Title: Oryza sativa Os06g0590301 protein (Os06g0590301)

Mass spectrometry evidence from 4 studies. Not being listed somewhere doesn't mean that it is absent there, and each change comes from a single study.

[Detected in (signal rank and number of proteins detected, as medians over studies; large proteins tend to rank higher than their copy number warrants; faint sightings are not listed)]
  seedling — #1700 of 4200 (1 study)
  leaf — #2400 of 8200 (2 studies, 2200 to 2600)
  shoot (Oryza sativa with Rhizoctonia solani) — #2200 of 4300 (1 study)
  shoot — #2300 of 4300 (1 study)